LCP1 – Uncharacterized protein, Cavia porcellus

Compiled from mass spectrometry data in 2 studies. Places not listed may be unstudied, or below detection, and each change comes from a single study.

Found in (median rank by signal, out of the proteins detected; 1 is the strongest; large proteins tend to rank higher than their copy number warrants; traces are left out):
  choroid [#410 of 6700 (1 study)]
  sclera [#570 of 6100 (1 study)]
  cochlea [#400 of 1300 (1 study)]